**CyRPA – Cysteine-rich protective antigen, Plasmodium falciparum**

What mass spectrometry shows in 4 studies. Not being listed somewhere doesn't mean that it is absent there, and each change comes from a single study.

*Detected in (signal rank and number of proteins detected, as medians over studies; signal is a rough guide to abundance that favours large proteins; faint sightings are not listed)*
cultured cells	#2300 of 3800 (2 studies, 2200 to 2400)

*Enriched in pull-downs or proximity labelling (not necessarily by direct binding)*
HA-tagged CyRPA pull-down vs untagged control, no crosslinker — anti-HA immunoprecipitates from saponin-lysed Plasmodium falciparum 3D7 schizonts grown in human erythrocytes — quantified only in CyRPA (n=3)
HA-tagged CyRPA pull-down vs untagged control, both DSP crosslinked — anti-HA immunoprecipitates from saponin-lysed Plasmodium falciparum 3D7 schizonts grown in human erythrocytes — quantified only in CyRPA DSP (n=3)
HA-tagged PfRh5 pull-down vs untagged control, both DSP crosslinked — anti-HA immunoprecipitates from saponin-lysed Plasmodium falciparum 3D7 schizonts grown in human erythrocytes — quantified only in Rh5 DSP (n=3)
Rh5 prodomain-HA pull-down vs untagged 3D7 control, no crosslinker — anti-HA pull-downs from WM382-arrested Plasmodium falciparum schizonts — 67x (n=3)